# Protein Hook homolog 2 (HOOK2) in Homo sapiens

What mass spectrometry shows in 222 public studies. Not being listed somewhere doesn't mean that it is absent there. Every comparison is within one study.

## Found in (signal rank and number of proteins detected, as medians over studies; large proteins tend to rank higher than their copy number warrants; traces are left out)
- interventricular septum — #780 of 5400 (1 study)
- soleus muscle — #1100 of 5800 (1 study)
- Panc 10.05 cells — #1200 of 5500 (1 study)
- H9 embryonic stem cells — #1100 of 4600 (1 study)
- lung — #2200 of 9800 (2 studies, 780 to 3600)
- LNCaP AI cells — #1800 of 6700 (1 study)
- urothelial cells (Homo sapiens with BK polyomavirus) — #2000 of 7500 (1 study)
- MCF7 and T47D cells — #2000 of 7400 (1 study)
- jejunal enterocytes — #1900 of 6200 (1 study)
- urothelial cells — #2100 of 7500 (1 study)
- jejunal mucosa — #2000 of 6400 (1 study)
- D283 Med cells — #2500 of 9600 (1 study)
- pancreatic neuroendocrine neoplasm — #2200 of 7000 (1 study)
- BT-20 cells — #2400 of 8100 (1 study)
- esophagus — #2100 of 6000 (1 study)
- TT cells — #2500 of 8100 (1 study)
- prostate tumor orthograft (Homo sapiens with Mus musculus) — #1500 of 3000 (1 study)
- embryoid bodies — #2500 of 7200 (1 study)
- A-498 cells — #2500 of 7400 (1 study)
- kidney tubulointerstitium — #2600 of 6800 (1 study)
- NCI-H1568 cells — #2700 of 7200 (1 study)
- MCF-7 cells — #2700 of 6900 (17 studies, middle half 2400 to 3300)
- HFFF-TERT fibroblasts (Homo sapiens with Human betaherpesvirus 5) — #2900 of 7800 (1 study)
- tumor — #2600 of 6200 (1 study)
- SNU-C5 cells (Homo sapiens with Escherichia coli) — #3200 of 9100 (1 study)
- skin fibroblasts — #2800 of 7300 (2 studies, 1900 to 3800)
- SW1990 cells — #2800 of 7000 (1 study)
- kidney — #2700 of 6400 (1 study)
- MDA-MB-468 cells — #3100 of 8800 (2 studies, 3000 to 3200)
- LS180 cells — #3500 of 11000 (1 study)
- LNCaP cells — #2700 of 6300 (5 studies, 1900 to 4100)
- foreskin fibroblasts — #2900 of 7200 (1 study)
- SNU-C5 cells — #3000 of 8000 (1 study)
- HFFF2 cells (Homo sapiens with Human betaherpesvirus 5) — #2800 of 6800 (1 study)
- mammary xenograft tumor (Homo sapiens with Mus musculus) — #3100 of 8100 (1 study)
- intestinal epithelial cell monolayers — #2600 of 5500 (1 study)
- patient-derived tumoroids — #2900 of 6600 (1 study)
- pancreatic islets — #2400 of 4700 (3 studies, 2000 to 3600)
- LS1034 cells — #3200 of 7900 (1 study)
- kidney cortex — #2900 of 6200 (1 study)
- Hs 578T cells — #2700 of 5500 (1 study)
- Ishikawa cells — #3000 of 6800 (1 study)
- bone marrow plasma cells — #2000 of 2800 (1 study)
- organotypic epidermis — #3000 of 6700 (1 study)
- GP2d cells — #2900 of 6200 (1 study)
- synovial membrane — #3100 of 7000 (1 study)
- jejunal enteroids — #3100 of 6700 (1 study)
- bronchial epithelial cells (Homo sapiens with Severe acute respiratory syndrome-related coronavirus) — #2800 of 5400 (1 study)
- bronchial epithelial cells — #2800 of 5500 (1 study)
- 22Rv1 cells — #3100 of 6300 (2 studies, 2600 to 3500)
- enteroids — #3100 of 6300 (1 study)
- KYSE-270 cells — #3600 of 8300 (1 study)
- bronchial epithelial cells (Homo sapiens with Severe acute respiratory syndrome coronavirus 2) — #2900 of 5400 (1 study)
- BeWo b30 cells — #2600 of 4000 (1 study)
- skin organoid epidermis — #3500 of 7100 (1 study)
- COR-L24 cells — #3800 of 8500 (1 study)
- hepatocytes — #3000 of 5100 (1 study)
- HCT116 cells — #3400 of 6700 (13 studies, middle half 3300 to 4400)
- HFFF2 cells — #3400 of 6700 (1 study)
- embryonic stem cells — #4000 of 9300 (2 studies, 3600 to 4500)
- colorectal cancer organoids — #3300 of 6200 (1 study)
- KM12L4a cells — #3200 of 5600 (1 study)
- DLD-1 cells — #4000 of 8900 (3 studies, 2300 to 6200)
- Caco-2 cells — #3300 of 6000 (4 studies, 1200 to 3900)
- DU145 cells — #3400 of 6000 (1 study)
- cerebellum — #2700 of 3900 (1 study)
- Calu-3 cells (Homo sapiens with Severe acute respiratory syndrome coronavirus 2) — #3700 of 7400 (2 studies, 3600 to 3900)
- prostate cancer organoids — #3700 of 7100 (1 study)
- liver spheroids — #3400 of 5900 (1 study)
- fibroblasts (Homo sapiens with Murine respirovirus) — #3800 of 7300 (1 study)
- exocrine pancreas — #3600 of 6700 (1 study)
- MDA-MB-231 cells — #3500 of 6200 (6 studies, 1700 to 6400)
- sperm — #3100 of 5000 (1 study)
- Caco-2 cells (Homo sapiens with Severe acute respiratory syndrome coronavirus 2) — #3500 of 6100 (2 studies, 3400 to 3600)
- luminal progenitor cells — #3400 of 5800 (1 study)
- RC-K8 cells — #4000 of 7800 (1 study)
- metastatic pancreatic ductal adenocarcinoma tumor — #3800 of 7000 (1 study)
- Hep3B2.1-7 cells — #3700 of 6600 (1 study)
- colon organoids — #3900 of 7500 (1 study)
- BT-549 cells — #3900 of 7500 (1 study)
- fibroblasts — #3900 of 7300 (1 study)
- renal proximal tubular epithelial cells — #4000 of 7500 (1 study)
- renal proximal tubular epithelial cells (Homo sapiens with BK polyomavirus) — #4000 of 7500 (1 study)
- SW480 cells — #3800 of 6800 (2 studies, 2800 to 4800)
- HaCaT cells (Homo sapiens with Human alphaherpesvirus 1) — #3500 of 5800 (1 study)
- VCaP cells — #3900 of 7100 (1 study)
- MAST109 cells — #4300 of 8700 (1 study)
- NCI-H292 cells — #3600 of 6000 (1 study)
- breast tumor — #3800 of 6700 (1 study)
- left ventricle — #3700 of 6100 (2 studies, 3400 to 4000)
- iPSC-derived cardioids — #3200 of 4600 (1 study)
- induced pluripotent stem cells — #4200 of 8000 (7 studies, 1300 to 5200)
- SK-MEL-28 cells — #4900 of 11000 (1 study)
- Calu-3 cells — #4000 of 7400 (1 study)
- BT-474 cells — #4200 of 8000 (2 studies, 2900 to 5600)
- PC-3 cells — #3700 of 5900 (2 studies, 1800 to 5500)
- HaCaT cells — #4400 of 8400 (3 studies, 3500 to 5200)
- adrenal gland — #3800 of 6300 (1 study)
- SU.86.86 cells — #4300 of 7900 (1 study)
- KCNR cells — #4600 of 8700 (1 study)
- ovarian tumor — #4000 of 6800 (2 studies, 3500 to 4600)
- NB1 cells — #4500 of 8300 (2 studies, 2800 to 6100)
- HEK293T cells — #3900 of 6300 (3 studies, 3800 to 5300)
- KBM-7 cells — #4200 of 7500 (1 study)
- 1BR3-hTERT cells — #4200 of 7400 (1 study)
- IMR-90 cells — #4500 of 8500 (1 study)
- EBC-1 cells — #4200 of 7100 (1 study)
- U2OS cells — #4000 of 6600 (2 studies, 3900 to 4100)
- HFFF-TERT fibroblasts (Homo sapiens with human cytomegalovirus) — #3800 of 5800 (1 study)
- NCI-H929 cells — #4600 of 8500 (1 study)
- intestinal organoid monolayers (Homo sapiens with microbial community) — #4000 of 6300 (1 study)
- Mast97 cells — #4700 of 8700 (1 study)
- colon goblet cells — #4200 of 6800 (1 study)
- MD55A3 cells — #4500 of 7700 (1 study)
- iPSC-derived cardiomyocytes — #4800 of 8600 (2 studies, 3300 to 6200)
- Huh7 cells — #5100 of 9800 (3 studies, 5000 to 6700)
- iPSC-derived retinal pigment epithelium — #4500 of 7600 (1 study)
- induced hepatocytes — #4000 of 5900 (1 study)
- 1321N1 cells — #5400 of 11000 (1 study)
- SNU-423 cells — #4300 of 6600 (1 study)
- SH-SY5Y cells — #4900 of 8700 (7 studies, 4300 to 6300)
- HEK293 cells — #4500 of 7200 (3 studies, 3300 to 4600)
- hTERT RPE-1 cells — #4400 of 7100 (1 study)
- HT-29 cells — #4600 of 7500 (3 studies, 3000 to 6100)
- MFM223 and MDA-MB-231 cells — #4400 of 6900 (1 study)
- exocrine pancreas parenchyma — #4100 of 5900 (1 study)
- ARPE-19 cells — #4800 of 8300 (1 study)
- KM12C cells — #4400 of 6800 (1 study)
- KM12SM cells — #4300 of 6700 (1 study)
- colon cancer cells — #4100 of 6100 (1 study)
- A431 cells — #4800 of 8000 (2 studies, 4000 to 5500)
- AsPC-1 cells — #4400 of 6700 (1 study)
- skin tumor — #4300 of 6500 (1 study)
- osteosarcoma cells — #4500 of 7100 (1 study)
- transplanted colon organoids — #4400 of 6700 (1 study)
- cancer cell lines — #4600 of 7300 (1 study)
- gastric cancer cell lines — #4700 of 7500 (1 study)
- PSN1 cells — #5200 of 8900 (1 study)
- fibroblasts (Homo sapiens with human cytomegalovirus) — #4400 of 6600 (1 study)
- head and neck squamous cell carcinoma tumor — #5300 of 9200 (1 study)
- RKO cells — #4600 of 7000 (1 study)
- T47D cells — #4600 of 6900 (1 study)
- NCI-H1975 cells — #4900 of 7900 (1 study)
- pancreatic cancer cells — #4400 of 6300 (1 study)
- SEM cells — #5000 of 8100 (1 study)
- lentoid bodies — #5200 of 8700 (1 study)
- OVCAR-3 cells — #5200 of 8700 (2 studies, 4500 to 5800)
- U937 cells — #4800 of 7300 (1 study)
- HAP1 cells — #5100 of 8200 (2 studies, 4400 to 5800)
- giant cell tumor of bone cells — #4700 of 7000 (1 study)
- NALM-6 cells — #5100 of 8100 (1 study)
- cerebral organoids — #5000 of 7800 (1 study)
- NCI-H2030 cells — #5000 of 7900 (1 study)
- SW1463 cells — #5300 of 8600 (1 study)
- osteoblasts — #4800 of 7100 (1 study)
- DAOY cells — #4800 of 7000 (1 study)
- cultured breast cell line — #4800 of 6900 (1 study)
- prostate cancer cells — #5600 of 9600 (1 study)
- MM.1S cells — #5300 of 8300 (1 study)
- MCF10A cells — #5000 of 7400 (3 studies, 4700 to 6100)
- K562 cells — #5300 of 8200 (2 studies)
- iPSC-derived neuronal cells — #5100 of 7600 (1 study)
- prefrontal cortex — #5500 of 8500 (1 study)
- iPSC-derived neural cells — #5400 of 8300 (1 study)
- trophectoderm-like cells — #5500 of 8600 (1 study)
- SK-MEL-2 cells — #5600 of 8000 (1 study)
- JJN-3 cells — #5700 of 8400 (1 study)
- kidney tubular epithelial cells — #6000 of 9200 (1 study)
- A375 cells — #5900 of 9000 (1 study)
- colorectal tumor — #6300 of 10000 (1 study)
- HepG2 cells — #6000 of 8900 (2 studies, 5500 to 6500)
- T-REx-293 cells — #6100 of 8900 (1 study)
- iPSC-derived dopaminergic neurons — #6100 of 8800 (1 study)
- NCI-H660 cells — #6500 of 9500 (1 study)

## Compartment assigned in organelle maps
- cytosol — NCI-H2009 cells, SGBS preadipocytes
- cytosol, including cytoskeleton — HCC827 cells
- golgi apparatus — HEK293 cells

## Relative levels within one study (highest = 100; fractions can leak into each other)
- prostate cancer cell lines 100, breast cancer cell lines 67, large intestine cancer cell lines 64, esophagus cancer cell lines 62, down to pleura cancer cell lines 30
- MCF7 cells 100, LCC2 cells 93, HCC70 cells 90, HCC1187 cells 80, down to BT-549 cells 48
- HCC1419 cells 100, MCF7 cells 86, BT-20 cells 71, HCC1143 cells 64, down to CAL-51 cells 41
- hepatocytes 100, hepatic stellate cells 6
- induced pluripotent stem cells 100, embryoid bodies 52, foreskin fibroblasts 48
- induced pluripotent stem cells 100, HT-29 cells 60, RKO cells 27
- REH cells 100, BE-13 cells 88, COG-LL-394h cells 81, MHH-CALL-4 cells 81, down to HPB-ALL cells 27
- TT cells 100, COR-L24 cells 46, KYSE-270 cells 43, SU.86.86 cells 29
- MCF7 cells 100, A431 cells 50, NCI-H1975 cells 29, NCI-H2030 cells 26, down to SK-MEL-147 cells 7
- Panc 10.05 cells 100, SW1990 cells 29, PANC-1 cells 29, AsPC-1 cells 10, down to HPAC cells 9
- MCF7 cells 100, LNCaP cells 95, U2OS cells 38, HEK293 cells 15, down to HepG2 cells 8

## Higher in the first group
- Torin vs DMSO [cultured human cells (FamC set)]: 1.4× (n=4)
- ATP5F1B knockout vs wild type [human HEK293 cells]: 1.6× (n=3)
- chronic heat stress 39 °C for 4 days vs 37 °C, wild type [human HEK293T cells]: 1.8× (n=3)
- chronic heat stress 39 °C for 4 days vs 37 °C, Hsp90α knockout [human HEK293T cells]: 1.6× (n=3)
- chronic heat stress 39 °C for 4 days vs 37 °C, Hsp90β knockout [human HEK293T cells]: 1.5× (n=3)
- iPSC 201B7 vs parental dermal fibroblasts [human induced pluripotent stem cells 201B7 vs human dermal fibroblasts HDF1388 in culture]: 1.8× (n=3)
- day 17 of differentiation vs day 0 iPSCs [human Ff-I01 iPSCs differentiated into hepatocyte-like cells in 2D culture]: 1.5× (n=2)
- day 21 of differentiation vs day 0 iPSCs [human Ff-I01 iPSCs differentiated into hepatocyte-like cells in 2D culture]: 1.8× (n=3)
- differentiation day 3 (72 h) vs proliferating myoblasts (day -1) [immortalized human KM155C25 skeletal muscle satellite cells]: 1.5× (n=3)
- differentiation day 4 (96 h) vs proliferating myoblasts (day -1) [immortalized human KM155C25 skeletal muscle satellite cells]: 1.7× (n=3)
- 10 nM R1881 vs ethanol vehicle [human LNCaP cells grown in charcoal-stripped serum medium]: 1.8× (n=3)
- palbociclib (7 days) vs DMSO, in serum-containing medium [human MDA-MB-231 breast cancer cells]: 1.9× (n=2)
- palbociclib (7 days) vs DMSO, serum-free medium for the last 24 h [human MDA-MB-231 breast cancer cells]: 1.6× (n=3)
- day 59 duct-like organoids vs day 13 pancreatic progenitors [pancreatic cells differentiated in vitro from human embryonic stem cell line HUES8]: 1.7× (n=3)
- long-term zinc treatment vs untreated [human PC-3 prostate cancer cells]: 1.6× (n=3)
- palbociclib 6 days vs 2 days [human RPE1 cells arrested in G1 with palbociclib]: 1.4× (n=3)
- temozolomide for 3 days vs untreated [human U251 glioblastoma cells under continuous temozolomide treatment]: 1.7× (n=5)
- temozolomide for 6 days vs untreated [human U251 glioblastoma cells under continuous temozolomide treatment]: 1.5× (n=5)
- DON plus prostratin vs untreated [human U937 promonocytic cells]: 1.4× (n=3)
- etoposide-resistant WERI-ETOR vs parental WERI-RB1 [human WERI-RB1 retinoblastoma cells]: 2× (n=5)

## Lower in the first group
- DZNep vs vehicle, mock-infected [primary normal human bronchial epithelial cells (NHBE) grown in culture]: 1.5× (n=6)
- day 43 vs day 0 of differentiation [human cerebral organoids derived from stem cells]: 1.7× (n=4)
- cortical organoids (IDMA medium) vs undifferentiated iPSCs [10-week cortical organoids differentiated from human induced pluripotent stem cells vs human induced pluripotent stem cells (UCLiOO017-A-1 line)]: 5.5× (n=3)
- embryoid bodies vs iPSCs [embryoid bodies differentiated from human hi12 iPSCs vs human hi12 induced pluripotent stem cells]: 2× (n=3)
- CB093 (24 h) vs DMSO [human HCT-116 colon cancer cells]: 1.5× (n=4)
- MG132 vs DMSO in cysteine-free medium [human HEK293T cells]: 1.7× (n=4)
- PNPLA3-I148M vs wild-type PNPLA3 [human Hep3B hepatoma cells with endogenous PNPLA3 (HiBiT-tagged)]: 1.3× (n=8)
- Ngn2-induced neurons (18 days) vs hiPSCs [human hiPSC-derived Ngn2-induced neurons vs human hiPSCs]: 5.3× (n=2)
- day 1 vs day 0 of neuronal differentiation [H9 human embryonic stem cells differentiating into induced neurons by NGN2 induction]: 1.4× (n=2)
- day 2 vs day 0 of neuronal differentiation [H9 human embryonic stem cells differentiating into induced neurons by NGN2 induction]: 1.7× (n=2)
- day 4 vs day 0 of neuronal differentiation [H9 human embryonic stem cells differentiating into induced neurons by NGN2 induction]: 2.3× (n=2)
- day 6 vs day 0 of neuronal differentiation [H9 human embryonic stem cells differentiating into induced neurons by NGN2 induction]: 1.9× (n=2); this study has 3 more such comparisons
- day 3 of neuronal differentiation vs undifferentiated iPSCs [human KOLF2.1J iPSCs differentiated into neurons in culture]: 2.3× (n=5)
- day 7 of neuronal differentiation vs undifferentiated iPSCs [human KOLF2.1J iPSCs differentiated into neurons in culture]: 2.3× (n=5)
- day 10 of neuronal differentiation vs undifferentiated iPSCs [human KOLF2.1J iPSCs differentiated into neurons in culture]: 1.6× (n=5)
- day 14 of neuronal differentiation vs undifferentiated iPSCs [human KOLF2.1J iPSCs differentiated into neurons in culture]: 2.1× (n=5); this study has 2 more such comparisons
- day 7 of differentiation vs day 0 iPSCs [human Ff-I01 iPSCs differentiated into hepatocyte-like cells in 2D culture]: 1.4× (n=3)
- erdafitinib-resistant vs parental [human JMSU1 bladder cancer cells]: 1.8× (n=3)
- large cell neuroendocrine carcinoma vs adenocarcinoma [early-stage non-small cell lung cancer tumours]: 1.5× (n=10)
- doxycycline-induced EWSR1-FLI1 knockdown vs untreated [human MHH-ES-1 Ewing sarcoma cells with doxycycline-inducible EWSR1-FLI1 shRNA]: 1.5× (n=3)
- day 10 vs day 1 of differentiation, with IGF1 [primary human myotubes differentiated in culture from skeletal muscle myoblasts in serum-free medium]: 2.7× (n=4)
- 3 nM carfilzomib (16 h) vs DMSO [human OPM2 multiple myeloma cells]: 2.5× (n=3)
- 500 nM brequinar (7 days) vs DMSO [human PaTu-8902 pancreatic cancer cells]: 1.5× (n=3)
- 5 uM brequinar (7 days) vs DMSO [human PaTu-8902 pancreatic cancer cells]: 1.6× (n=3)
- 10 µM TBBPA vs DMSO (8 days) [in vitro differentiated human SGBS adipocytes]: 1.9× (n=4)
- SW620 vs SW480 cells [human SW620 colorectal adenocarcinoma cells vs human SW480 colorectal adenocarcinoma cells]: 1.4× (n=3)
- 100 mM ethanol for 48 h vs untreated [human VL-17A cells (HepG2 derivative overexpressing alcohol dehydrogenase and CYP2E1)]: 1.9× (n=5)

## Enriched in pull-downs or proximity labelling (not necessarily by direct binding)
- wild-type iRhom2-3xHA pull-down vs GFP control [anti-HA immunoprecipitates from human HEK293 cells stably expressing GFP or HA-tagged mouse iRhom2]: quantified only in wild-type iRhom2 (n=3)
- wild-type ZFP36L1-APEX2 pull-down vs GFP-APEX2 control [streptavidin pull-downs of APEX2-labelled proteins from human HEK293T cells expressing APEX2 fusion constructs]: 3.3× (n=3)
- FLAG-BAD pull-down vs empty vector pull-down [anti-FLAG pull-downs from human HKE3 colon cancer cells]: 6.7× (n=6)
- POU5F1B-HA pull-down vs GFP control [anti-HA pull-downs from human HT29 colorectal cancer cells with doxycycline-induced transgene]: 3.6× (n=3)
- APEX2-ULK1 wild type vs APEX2 alone, both tethered to mitochondria [APEX2 proximity-labelling streptavidin pull-downs from human U2OS Flp-In T-REx cells expressing mitochondria-anchored FRB-FIS1]: quantified only in ULK1 wild-type (n=3)

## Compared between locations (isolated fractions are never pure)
- nucleus vs cytosol, resting cells [Homo sapiens CD4+ T cells]: 2.1× lower (n=3)
- membrane/organelle fraction vs cytosol, resting cells [Homo sapiens CD4+ T cells]: 1.6× lower (n=3)
- fibroblasts vs iPSCs [Homo sapiens]: 2.1× lower (n=3)
- hepatic stellate cells vs hepatocytes [Homo sapiens]: 14× lower (n=3)
- HT-29 cells vs iPSCs [Homo sapiens]: 1.7× lower (n=3)
- liver sinusoidal endothelial cells vs hepatocytes [Homo sapiens]: quantified only in Hepatocytes (n=3)
- RKO cells vs iPSCs [Homo sapiens]: 3.7× lower (n=3)

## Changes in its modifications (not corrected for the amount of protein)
- S163 phosphorylation (Q96ED9): 30 min anti-IgM stimulation vs unstimulated, both with DMSO solvent [human BL-2 Burkitt lymphoma cells]: 1.4× higher (n=2)